phzS (5-methylphenazine-1-carboxylate 1-monooxygenase), Pseudomonas aeruginosa [Q9HWG9]

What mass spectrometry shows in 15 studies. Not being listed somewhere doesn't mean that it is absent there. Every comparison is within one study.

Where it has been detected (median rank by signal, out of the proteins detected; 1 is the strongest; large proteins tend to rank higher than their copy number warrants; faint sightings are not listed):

- cultured cells	no. 320 of 2800 (11 studies, middle half 130 to 740)
- pellicle biofilm	no. 610 of 1800 (1 study)
- cultured cells (Pseudomonas aeruginosa with Pseudomonas phage phiKZ)	no. 1500 of 3000 (2 studies, 1100 to 1900)

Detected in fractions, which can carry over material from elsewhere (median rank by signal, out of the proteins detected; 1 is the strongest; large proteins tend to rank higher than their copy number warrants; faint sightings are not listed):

- cultured cells, cell surface	no. 120 of 930 (1 study)
- cultured cells, membranes	no. 380 of 3600 (1 study)
- cultured cells, soluble fraction	no. 660 of 2200 (1 study)

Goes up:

- hydrogen peroxide (2 h) vs untreated 2 h control — Pseudomonas aeruginosa clinical isolate LESB58 grown in cation-adjusted Mueller-Hinton broth — 1.7× (n=4)

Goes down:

- carbenicillin (4 h) vs untreated 4 h control — Pseudomonas aeruginosa clinical isolate LESB58 grown in cation-adjusted Mueller-Hinton broth — 1.9× (n=4)
- oxaborole-resistant mutant 5 vs wild type — Pseudomonas aeruginosa cultured in LB medium to early stationary phase — 2× (n=4)
- oxaborole-resistant mutant 7 vs wild type — Pseudomonas aeruginosa cultured in LB medium to early stationary phase — 2× (n=4)
- oxaborole-resistant mutant 10 vs wild type — Pseudomonas aeruginosa cultured in LB medium to early stationary phase — 3.2× (n=4)
- oxaborole-resistant mutant 11 vs wild type — Pseudomonas aeruginosa cultured in LB medium to early stationary phase — 7.8× (n=4)
- 10 µM D3 vs DMSO — Pseudomonas aeruginosa PAO1 cells — 1.6× (n=4)